# Trypanosoma cruzi C4B63_127g56 (Putative inositol polyphosphate 1-phosphatase) [A0A2V2UPK9]

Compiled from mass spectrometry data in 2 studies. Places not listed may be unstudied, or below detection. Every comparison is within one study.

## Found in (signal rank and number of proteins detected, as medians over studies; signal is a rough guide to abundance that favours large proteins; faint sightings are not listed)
  cultured cells  #590 of 3200 (1 study)
  cultured cells (Trypanosoma cruzi with Rattus norvegicus)  #720 of 3100 (1 study)
  trypomastigotes  #1100 of 2300 (1 study)

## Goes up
  Trypanosoma cruzi Sylvio X10 metacyclic trypomastigotes purified from culture vs Trypanosoma cruzi Sylvio X10 epimastigotes from axenic culture | metacyclic trypomastigotes vs epimastigotes | 1.4-fold (n=4)